Hydrophobic metabolites in raw yellow onion (Allium cepa) bulbs

Yellow onions bought at grocery stores were peeled, chopped, freeze-dried and ground to powder. Non-polar compounds were profiled by reversed-phase liquid chromatography–mass spectrometry in positive ion mode.

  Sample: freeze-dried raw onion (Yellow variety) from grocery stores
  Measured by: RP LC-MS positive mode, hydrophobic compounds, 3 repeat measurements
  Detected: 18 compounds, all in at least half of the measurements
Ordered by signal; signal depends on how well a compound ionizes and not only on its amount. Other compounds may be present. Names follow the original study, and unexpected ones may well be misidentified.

  Phytosphingosine
  Dehydrophytosphingosine (tentative)
  PA 18:2_18:2 (tentative)
  PA 16:0_18:2 (tentative)
  PA 18:1_18:2 (tentative)
  DGDG 16:0/18:2 (tentative)
  beta-Sitosterol
  PA 16:0_18:1
  DGDG 18:2_18:2 (tentative)
  PG 16:0_18:2
  PA 18:2_18:3 (tentative)
  PA 16:0_18:3 (tentative)
  Cer 18:0;O3/16:0
  Sphinganine
  Palmitoyl ethanolamide
  Campesterol
  PG 16:0_18:1; detected in 2 of 3
  LPA 16:0; detected in 2 of 3

Free sphingoid bases, phytosphingosine and a dehydro form of it, give the strongest signals, ahead of linoleate-containing phosphatidic acids. Free long-chain bases ionize very efficiently in positive mode, so their rank need not mean they are the most plentiful lipids.